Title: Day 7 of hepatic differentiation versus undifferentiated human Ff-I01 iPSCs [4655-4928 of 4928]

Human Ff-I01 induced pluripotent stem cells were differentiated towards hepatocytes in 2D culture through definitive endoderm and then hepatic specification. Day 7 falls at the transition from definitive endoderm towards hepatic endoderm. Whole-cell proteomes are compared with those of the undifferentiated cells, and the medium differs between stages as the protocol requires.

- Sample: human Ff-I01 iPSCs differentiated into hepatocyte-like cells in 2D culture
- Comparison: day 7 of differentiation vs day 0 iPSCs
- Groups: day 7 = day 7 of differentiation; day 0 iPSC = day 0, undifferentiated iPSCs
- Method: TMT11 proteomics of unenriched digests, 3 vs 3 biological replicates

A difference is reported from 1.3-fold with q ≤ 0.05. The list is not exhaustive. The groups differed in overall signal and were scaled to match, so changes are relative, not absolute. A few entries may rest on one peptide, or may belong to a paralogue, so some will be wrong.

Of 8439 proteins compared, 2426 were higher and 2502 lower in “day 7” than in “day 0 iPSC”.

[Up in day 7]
Small ribosomal subunit protein mS40 (MRPS18B): 1.4×, q=0.02; Alkyldihydroxyacetonephosphate synthase, peroxisomal (AGPS): 1.4×, q=0.04; Galactocerebrosidase (GALC): 1.4×, q=0.03; Palmitoyl-protein thioesterase ABHD10, mitochondrial (ABHD10): 1.4×, q=0.02; Type I inositol 1,4,5-trisphosphate 5-phosphatase (INPP5A): 1.3×, q=0.03; Serine/arginine-rich splicing factor 7 (SRSF7): 1.3×, q=0.01; THO complex subunit 2 (THOC2): 1.3×, q=0.01; Serine/threonine-protein kinase N2 (PKN2): 1.3×, q=0.01; Transmembrane protein 263 (TMEM263): 1.3×, q=0.05; Non-structural maintenance of chromosomes element 4 homolog A (NSMCE4A): 1.3×, q=0.02; Glutaminyl-peptide cyclotransferase-like protein (QPCTL): 1.3×, q=0.04; Estradiol 17-beta-dehydrogenase 11 (HSD17B11): 1.3×, q=0.02; Thyroid receptor-interacting protein 11 (TRIP11): 1.3×, q=0.01; Plasma membrane calcium-transporting ATPase 4 (ATP2B4): 1.3×, q=0.02; PWWP domain-containing protein 2A (PWWP2A): 1.3×, q=0.03; Mitochondrial import inner membrane translocase subunit Tim21 (TIMM21): 1.3×, q=0.03; Apoptosis-inducing factor 1, mitochondrial (AIFM1): 1.3×, q=0.01; THO complex subunit 7 (THOC7): 1.3×, q=0.01; Calsyntenin-1 (CLSTN1): 1.3×, q=0.04; RAD50-interacting protein 1 (RINT1): 1.3×, q=0.02; SAP domain-containing ribonucleoprotein (SARNP): 1.3×, q=0.01; Single-stranded DNA-binding protein, mitochondrial (SSBP1): 1.3×, q=0.03; Peptidyl-tRNA hydrolase ICT1, mitochondrial (ICT1): 1.3×, q=0.01.
Transcription initiation factor TFIID subunit 9 (TAF9): 1.3×, q=0.02; mRNA export factor RAE1 (RAE1): 1.3×, q=0.01; Symplekin (SYMPK): 1.3×, q=0.01; Kinetochore-associated protein DSN1 homolog (DSN1): 1.3×, q=0.04; BTB/POZ domain-containing adapter for CUL3-mediated RhoA degradation protein 3 (KCTD10): 1.3×, q=0.02; SH3 domain-binding protein 4 (SH3BP4): 1.3×, q=0.02; Structural maintenance of chromosomes flexible hinge domain-containing protein 1 (SMCHD1): 1.3×, q=0.01; KRR1 small subunit processome component homolog (KRR1): 1.3×, q=0.02; Mitochondrial Rho GTPase 1 (RHOT1): 1.3×, q=0.02; Origin recognition complex subunit 5 (ORC5): 1.3×, q=0.02; Far upstream element-binding protein 3 (FUBP3): 1.3×, q=0.009; Tyrosine-protein phosphatase non-receptor type 2 (PTPN2): 1.3×, q=0.02; ATP synthase F(1) complex subunit alpha, mitochondrial (ATP5F1A): 1.3×, q=0.02; Testis-expressed protein 10 (TEX10): 1.3×, q=0.03; NADH dehydrogenase [ubiquinone] 1 alpha subcomplex subunit 13 (NDUFA13): 1.3×, q=0.04; Cap-specific mRNA (nucleoside-2'-O-)-methyltransferase 1 (CMTR1): 1.3×, q=0.02; Large ribosomal subunit protein mL38 (MRPL38): 1.3×, q=0.02; Kinetochore-associated protein NSL1 homolog (NSL1): 1.3×, q=0.02; Uncharacterized protein C1orf198 (C1orf198): 1.3×, q=0.03; Guanidinoacetate N-methyltransferase (GAMT): 1.3×, q=0.02; Actin-related protein 3 (ACTR3): 1.3×, q=0.01; Proton-coupled zinc antiporter SLC30A5 (SLC30A5): 1.3×, q=0.05; GDP-fucose protein O-fucosyltransferase 4 (FUT11): 1.3×, q=0.04.
Paraspeckle component 1 (PSPC1): 1.3×, q=0.01; Sec1 family domain-containing protein 1 (SCFD1): 1.3×, q=0.03; Protein Wiz (WIZ): 1.3×, q=0.02; DNA-directed RNA polymerase I subunit RPA43 (POLR1F): 1.3×, q=0.02; Selenoprotein N (SEPN1): 1.3×, q=0.04; RCC1-like G exchanging factor-like protein (RCC1L): 1.3×, q=0.04; Cyclin-dependent kinase 13 (CDK13): 1.3×, q=0.02; Survival of motor neuron-related-splicing factor 30 (SMNDC1): 1.3×, q=0.04; Ribosomal biogenesis protein LAS1L (LAS1L): 1.3×, q=0.02; Protein-tyrosine-phosphatase (PTPRK): 1.3×, q=0.02; WD repeat-containing protein 20 (WDR20): 1.3×, q=0.04; NADH dehydrogenase [ubiquinone] flavoprotein 1, mitochondrial (NDUFV1): 1.3×, q=0.02; Protein EFR3 homolog A (EFR3A): 1.3×, q=0.03; Probable ATP-dependent RNA helicase DDX41 (DDX41): 1.3×, q=0.03; E3 ubiquitin-protein ligase MGRN1 (MGRN1): 1.3×, q=0.03; Rab11 family-interacting protein 1 (RAB11FIP1): 1.3×, q=0.01; Fatty acyl-CoA reductase 1 (FAR1): 1.3×, q=0.04; Phosphatidylinositol 4-kinase type 2-alpha (PI4K2A): 1.3×, q=0.02; Cleavage stimulation factor subunit 2 (CSTF2): 1.3×, q=0.04; Ubiquitin domain-containing protein 2 (UBTD2): 1.3×, q=0.02; Large ribosomal subunit protein mL41 (MRPL41): 1.3×, q=0.02; Enhancer of rudimentary homolog (ERH): 1.3×, q=0.01; Endoplasmic reticulum mannosyl-oligosaccharide 1,2-alpha-mannosidase (MAN1B1): 1.3×, q=0.03.
Heparan sulfate 2-O-sulfotransferase 1 (HS2ST1): 1.3×, q=0.03; WD repeat-containing protein 89 (WDR89): 1.3×, q=0.03; Nuclear protein AMMECR1 (AMMECR1): 1.3×, q=0.04; Sentrin-specific protease 3 (SENP3): 1.3×, q=0.04; Mediator of RNA polymerase II transcription subunit 21 (MED21): 1.3×, q=0.04; Tissue alpha-L-fucosidase (FUCA1): 1.3×, q=0.05; ATP-dependent RNA helicase DDX39A (DDX39A): 1.3×, q=0.01; Integrator complex subunit 1 (INTS1): 1.3×, q=0.02; LIM domain and actin-binding protein 1 (LIMA1): 1.3×, q=0.04; Zinc finger protein RFP (TRIM27): 1.3×, q=0.03; U4/U6 small nuclear ribonucleoprotein Prp31 (PRPF31): 1.3×, q=0.01; Polyglutamine-binding protein 1 (PQBP1): 1.3×, q=0.02; ATP-dependent RNA helicase DHX8 (DHX8): 1.3×, q=0.02; Cytochrome c oxidase subunit 2 (MT-CO2): 1.3×, q=0.02; Nicastrin (NCSTN): 1.3×, q=0.02; THO complex subunit 1 (THOC1): 1.3×, q=0.02; RNA-binding motif, single-stranded-interacting protein 1 (RBMS1): 1.3×, q=0.02; Metastasis-associated protein MTA3 (MTA3): 1.3×, q=0.04; Mediator of RNA polymerase II transcription subunit 14 (MED14): 1.3×, q=0.02; Mitochondrial dicarboxylate carrier (B4DLN1): 1.3×, q=0.02; Guanine nucleotide-binding protein G(i) subunit alpha-2 (GNAI2): 1.3×, q=0.01; Acid ceramidase (ASAH1): 1.3×, q=0.05; Adenosine 5'-monophosphoramidase HINT3 (HINT3): 1.3×, q=0.04.
Metaxin-1 (MTX1): 1.3×, q=0.03; Small ribosomal subunit protein mS39 (PTCD3): 1.3×, q=0.01; Corrinoid adenosyltransferase MMAB (MMAB): 1.3×, q=0.02; Phospholipase DDHD1 (DDHD1): 1.3×, q=0.04; Zinc finger CCHC domain-containing protein 8 (ZCCHC8): 1.3×, q=0.02; Protein disulfide-isomerase A6 (PDIA3): 1.3×, q=0.04; Transcription intermediary factor 1-beta (TRIM28): 1.3×, q=0.04.

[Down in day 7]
Tumor protein p63-regulated gene 1-like protein (TPRG1L): 1.4×, q=0.03; Thioredoxin reductase 1, cytoplasmic (TXNRD1): 1.4×, q=0.02; Perilipin-3 (PLIN3): 1.4×, q=0.02; [Pyruvate dehydrogenase (acetyl-transferring)] kinase isozyme 3, mitochondrial (PDK3): 1.4×, q=0.01; Helicase-like transcription factor (HLTF): 1.4×, q=0.009; AP-1 complex subunit mu-2 (AP1M2): 1.4×, q=0.05; Nuclear receptor-binding factor 2 (NRBF2): 1.4×, q=0.03; 26S proteasome non-ATPase regulatory subunit 13 (PSMD13): 1.4×, q=0.006; 26S proteasome non-ATPase regulatory subunit 8 (PSMD8): 1.4×, q=0.01; Tyrosine-protein kinase CSK (CSK): 1.4×, q=0.01; Probable helicase senataxin (SETX): 1.4×, q=0.02; Protein PRRC2A (PRRC2A): 1.4×, q=0.01; DNA topoisomerase 3-alpha (TOP3A): 1.4×, q=0.01.
EH domain-containing protein 1 (EHD1): 1.4×, q=0.008; Alpha-centractin (ACTR1A): 1.4×, q=0.009; RalBP1-associated Eps domain-containing protein 1 (REPS1): 1.4×, q=0.009; MYG1 exonuclease (MYG1): 1.4×, q=0.007; DnaJ homolog subfamily B member 4 (DNAJB4): 1.4×, q=0.02; AP-1 complex subunit mu-1 (AP1M1): 1.4×, q=0.03; Striatin-4 (STRN4): 1.4×, q=0.008; RNA polymerase II subunit A C-terminal domain phosphatase (CTDP1): 1.4×, q=0.01; Sorting nexin-8 (SNX8): 1.4×, q=0.03; Transcription factor E2F4 (E2F4): 1.4×, q=0.03; RNA-binding protein 12 (RBM12): 1.4×, q=0.01; Selenoprotein H (SELENOH): 1.4×, q=0.04; Ras-related protein Rab-12 (RAB12): 1.4×, q=0.02.
RalA-binding protein 1 (RALBP1): 1.4×, q=0.01; Vacuolar protein sorting-associated protein 4B (VPS4B): 1.4×, q=0.007; Glia maturation factor beta (GMFB): 1.4×, q=0.02; Small ribosomal subunit protein uS10 (RPS20): 1.4×, q=0.03; Ubiquitin carboxyl-terminal hydrolase 19 (USP19): 1.4×, q=0.01; 26S proteasome regulatory subunit 6A (PSMC3): 1.4×, q=0.007; Coatomer subunit delta (ARCN1): 1.4×, q=0.01; ATPase family gene 2 protein homolog A (AFG2A): 1.4×, q=0.03; DNA mismatch repair protein Msh6 (MSH6): 1.4×, q=0.02; Calmodulin-regulated spectrin-associated protein 1 (CAMSAP1): 1.4×, q=0.03; Importin subunit alpha-3 (KPNA4): 1.4×, q=0.03; N-terminal Xaa-Pro-Lys N-methyltransferase 1 (NTMT1): 1.4×, q=0.01; Rootletin (CROCC): 1.4×, q=0.01.
PAN2-PAN3 deadenylation complex subunit PAN3 (PAN3): 1.4×, q=0.03; Wings apart-like protein homolog (WAPL): 1.4×, q=0.007; NCK-interacting protein with SH3 domain (NCKIPSD): 1.4×, q=0.02; Armadillo repeat-containing protein 1 (ARMC1): 1.4×, q=0.02; Telomerase RNA component interacting RNase (TRIR): 1.4×, q=0.02; Formin-like protein 2 (FMNL2): 1.4×, q=0.01; Protein transport protein Sec31A (SEC31A): 1.4×, q=0.03; E3 ubiquitin-protein ligase NEDD4-like (NEDD4L): 1.4×, q=0.02; FUN14 domain-containing protein 2 (FUNDC2): 1.4×, q=0.03; Vacuolar protein sorting-associated protein 29 (VPS29): 1.4×, q=0.01; Elongation factor 1-gamma (EEF1G): 1.4×, q=0.007; Tyrosine-protein kinase ABL1 (ABL1): 1.4×, q=0.03; BRISC and BRCA1-A complex member 2 (BABAM2): 1.4×, q=0.02.
2-oxoisovalerate dehydrogenase subunit alpha, mitochondrial (BCKDHA): 1.4×, q=0.01; Chloride intracellular channel protein 1 (CLIC1): 1.4×, q=0.04; RING-box protein 2 (RNF7): 1.4×, q=0.03; Glutamine--tRNA ligase (QARS1): 1.4×, q=0.009; 2-hydroxyacyl-CoA lyase 1 (HACL1): 1.4×, q=0.03; Complement component 1 Q subcomponent-binding protein, mitochondrial (C1QBP): 1.4×, q=0.02; Surfeit locus protein 1 (SURF1): 1.4×, q=0.03; Quinone oxidoreductase-like protein 1 (CRYZL1): 1.4×, q=0.01; Alpha-galactosidase A (GLA): 1.4×, q=0.02; Peptidyl-prolyl cis-trans isomerase NIMA-interacting 1 (PIN1): 1.4×, q=0.02; Beta-adrenergic receptor kinase 1 (GRK2): 1.4×, q=0.02; COMM domain-containing protein 8 (COMMD8): 1.4×, q=0.04; Golgi apparatus protein 1 (GLG1): 1.4×, q=0.02.
ATPase family gene 2 protein homolog B (AFG2B): 1.4×, q=0.02; Acireductone dioxygenase (ADI1): 1.4×, q=0.01; Vacuolar protein sorting-associated protein 41 homolog (VPS41): 1.4×, q=0.01; DNA topoisomerase 2-binding protein 1 (TOPBP1): 1.4×, q=0.02; Retinoblastoma-associated protein (RB1): 1.4×, q=0.02; Ubiquitin-associated protein 1 (UBAP1): 1.4×, q=0.04; Ubiquitin-like protein 5 (UBL5): 1.4×, q=0.01; Histone acetyltransferase KAT8 (KAT8): 1.4×, q=0.02; X-ray repair cross-complementing protein 5 (XRCC5): 1.4×, q=0.008; Mitochondrial amidoxime reducing component 2 (MTARC2): 1.4×, q=0.04; Cullin-2 (CUL2): 1.4×, q=0.01; Beclin-1 (BECN1): 1.4×, q=0.04; BRISC complex subunit Abraxas 2 (ABRAXAS2): 1.4×, q=0.03.
Large ribosomal subunit protein P1 (RPLP1): 1.4×, q=0.01; WD repeat-containing protein 44 (WDR44): 1.4×, q=0.02; Centrosomal protein of 170 kDa (CEP170): 1.4×, q=0.02; Succinate dehydrogenase [ubiquinone] flavoprotein subunit, mitochondrial (SDHA): 1.4×, q=0.03; Protein phosphatase 1 regulatory subunit 12A (PPP1R12A): 1.4×, q=0.02; Leucine-rich PPR motif-containing protein, mitochondrial (LRPPRC): 1.4×, q=0.008; Guanine nucleotide-binding protein-like 1 (GNL1): 1.4×, q=0.02; Propionyl-CoA carboxylase beta chain, mitochondrial (PCCB): 1.4×, q=0.03; Regulator of nonsense transcripts 2 (UPF2): 1.4×, q=0.04; Lysine--tRNA ligase (KARS1): 1.3×, q=0.008; Eukaryotic translation initiation factor 1A, X-chromosomal (EIF1AX): 1.3×, q=0.009; Microtubule-associated protein (MAP4): 1.3×, q=0.04; Lysine-specific demethylase 3A (KDM3A): 1.3×, q=0.04.
RAF proto-oncogene serine/threonine-protein kinase (RAF1): 1.3×, q=0.02; Transcription initiation factor IIA subunit 1 (GTF2A1): 1.3×, q=0.04; RAB7A-interacting MON1-CCZ1 complex subunit 1 (RIMOC1): 1.3×, q=0.03; ADP-ribosylation factor GTPase-activating protein 2 (ARFGAP2): 1.3×, q=0.02; E3 ubiquitin-protein transferase RMND5A (RMND5A): 1.3×, q=0.03; Transcription elongation factor B polypeptide 1 (TCEB1): 1.3×, q=0.02; Peptidyl-prolyl cis-trans isomerase FKBP10 (FKBP10): 1.3×, q=0.01; Dihydropyrimidinase-related protein 1 (CRMP1): 1.3×, q=0.02; E3 SUMO-protein ligase ZBED1 (ZBED1): 1.3×, q=0.03; ADP-ribosylation factor 6 (ARF6): 1.3×, q=0.01; Retinol-binding protein 1 (RBP1): 1.3×, q=0.04; Protein SEC13 homolog (SEC13): 1.3×, q=0.02; Target of Myb1 membrane trafficking protein (TOM1): 1.3×, q=0.02.
Hexokinase-2 (HK2): 1.3×, q=0.01; Deoxycytidine kinase (DCK): 1.3×, q=0.01; Double-stranded RNA-binding protein Staufen homolog 1 (STAU1): 1.3×, q=0.02; Protein CASC3 (CASC3): 1.3×, q=0.04; Mitogen-activated protein kinase 7 (MAPK7): 1.3×, q=0.03; Propionyl-CoA carboxylase alpha chain, mitochondrial (PCCA): 1.3×, q=0.04; Protein DEK (DEK): 1.3×, q=0.02; Epsin-1 (EPN1): 1.3×, q=0.01; Protein phosphatase Slingshot homolog 3 (SSH3): 1.3×, q=0.04; Mitogen-activated protein kinase 8 (MAPK8): 1.3×, q=0.03; Centromere protein M (CENPM): 1.3×, q=0.05; Heat shock 70 kDa protein 14 (HSPA14): 1.3×, q=0.01; WD repeat-containing protein 91 (WDR91): 1.3×, q=0.04.
High mobility group protein B2 (HMGB2): 1.3×, q=0.02; Kinesin light chain 4 (KLC4): 1.3×, q=0.03; Coatomer subunit beta' (COPB2): 1.3×, q=0.01; Myosin light chain kinase, smooth muscle (MYLK): 1.3×, q=0.04; Leucine-rich repeat-containing protein 57 (LRRC57): 1.3×, q=0.04; Ubiquitin carboxyl-terminal hydrolase (UCHL5): 1.3×, q=0.01; SUMO-conjugating enzyme UBC9 (UBE2I): 1.3×, q=0.01; RNA N(6)-adenosine-methyltransferase METTL16 (METTL16): 1.3×, q=0.02; Calpain small subunit 1 (CAPNS1): 1.3×, q=0.03; Voltage-dependent calcium channel subunit alpha-2/delta-1 (CACNA2D1): 1.3×, q=0.04; Calpain-2 catalytic subunit (CAPN2): 1.3×, q=0.02; Survival motor neuron protein (SMN1): 1.3×, q=0.01; Ran-binding protein 9 (RANBP9): 1.3×, q=0.03.
Constitutive coactivator of peroxisome proliferator-activated receptor gamma (FAM120B): 1.3×, q=0.02; Trafficking protein particle complex subunit 3 (TRAPPC3): 1.3×, q=0.02; DAZ-associated protein 1 (DAZAP1): 1.3×, q=0.01; Helicase MOV-10 (MOV10): 1.3×, q=0.02; Serine/threonine-protein phosphatase 2A 56 kDa regulatory subunit delta isoform (PPP2R5D): 1.3×, q=0.01; Golgi to ER traffic protein 4 homolog (GET4): 1.3×, q=0.02; Hexokinase HKDC1 (HKDC1): 1.3×, q=0.04; Ral GTPase-activating protein subunit beta (RALGAPB): 1.3×, q=0.03; UMP-CMP kinase (CMPK1): 1.3×, q=0.02; Cytosolic iron-sulfur assembly component 2A (CIAO2A): 1.3×, q=0.03; Cytokine receptor-like factor 3 (CRLF3): 1.3×, q=0.03; RNA transcription, translation and transport factor protein (RTRAF): 1.3×, q=0.01; Dual specificity mitogen-activated protein kinase kinase 2 (MAP2K2): 1.3×, q=0.02.
DNA mismatch repair protein Msh2 (MSH2): 1.3×, q=0.03; Sorting nexin-4 (SNX4): 1.3×, q=0.02; Synaptosomal-associated protein 29 (SNAP29): 1.3×, q=0.03; tRNA (guanine(37)-N(1))-methyltransferase (TRMT5): 1.3×, q=0.03; Inositol hexakisphosphate kinase 1 (IP6K1): 1.3×, q=0.05; Testin (TES): 1.3×, q=0.02; Damage-control phosphatase ARMT1 (ARMT1): 1.3×, q=0.02; Protein PRRC2B (PRRC2B): 1.3×, q=0.05; Synapse-associated protein 1 (SYAP1): 1.3×, q=0.03; 26S proteasome non-ATPase regulatory subunit 3 (PSMD3): 1.3×, q=0.02; Iron-sulfur clusters transporter ABCB7, mitochondrial (ABCB7): 1.3×, q=0.04; Protein argonaute-2 (AGO2): 1.3×, q=0.02; Deubiquitinase OTUD6B (OTUD6B): 1.3×, q=0.03.
Microtubule-associated protein 1S (MAP1S): 1.3×, q=0.03; Vacuolar protein sorting-associated protein 4A (VPS4A): 1.3×, q=0.02; Tubulin gamma-1 chain (TUBG1): 1.3×, q=0.02; Protein phosphatase EYA3 (EYA3): 1.3×, q=0.05; Protein BRICK1 (BRK1): 1.3×, q=0.02; Protein lin-28 homolog B (LIN28B): 1.3×, q=0.02; Protein FAM118B (FAM118B): 1.3×, q=0.01; Adenylyltransferase and sulfurtransferase MOCS3 (MOCS3): 1.3×, q=0.02; Abasic site processing protein HMCES (HMCES): 1.3×, q=0.05; Zinc finger protein 106 (ZNF106): 1.3×, q=0.03; Exocyst complex component 4 (EXOC4): 1.3×, q=0.02; Spermatid perinuclear RNA-binding protein (STRBP): 1.3×, q=0.01; Probable RNA polymerase II nuclear localization protein SLC7A6OS (SLC7A6OS): 1.3×, q=0.04.
Ribosome quality control complex subunit TCF25 (TCF25): 1.3×, q=0.02; DNA-binding protein RFX5 (RFX5): 1.3×, q=0.05; OCIA domain-containing protein 2 (OCIAD2): 1.3×, q=0.05; Peptidylprolyl isomerase domain and WD repeat-containing protein 1 (PPWD1): 1.3×, q=0.02; Ataxin-2 (ATXN2): 1.3×, q=0.02; Kelch-like protein 9 (KLHL9): 1.3×, q=0.04.